**Elongation factor Tu (tufA) in Pseudomonas aeruginosa [P09591]**

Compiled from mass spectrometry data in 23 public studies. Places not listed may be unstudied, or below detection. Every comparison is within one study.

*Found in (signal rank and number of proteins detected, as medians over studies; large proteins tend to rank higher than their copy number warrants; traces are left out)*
cultured cells (Pseudomonas aeruginosa with Pseudomonas phage phiKZ) — rank 1 of 3000 (2 studies)
cultured cells (Pseudomonas aeruginosa with Pseudomonas phage WCHPA-P1) — rank 2 of 3400 (1 study)
cultured cells — rank 2 of 2300 (13 studies, middle half 2 to 3)
intracellular in epithelial cells (Pseudomonas aeruginosa with Homo sapiens) — rank 9 of 4200 (1 study)

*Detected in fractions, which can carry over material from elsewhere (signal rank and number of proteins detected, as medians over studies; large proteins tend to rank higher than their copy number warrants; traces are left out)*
cultured cells, soluble fraction — rank 1 of 2200 (1 study)
cultured cells, membranes — rank 4 of 3600 (1 study)
cultured cells, cell surface — rank 3 of 930 (1 study)
cultured cells, extracellular vesicles — rank 42 of 1500 (2 studies, 21 to 62)
cultured cells, culture medium — rank 30 of 520 (2 studies, 17 to 44)

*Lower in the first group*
carbenicillin (4 h) vs untreated 4 h control — Pseudomonas aeruginosa clinical isolate LESB58 grown in cation-adjusted Mueller-Hinton broth — 1.6× (n=4)

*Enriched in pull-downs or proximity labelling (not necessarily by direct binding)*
heme probe IW02 vs DMSO — probe-labelled, biotin-enriched proteins from Pseudomonas aeruginosa PAO1 cells — 2× (n=4)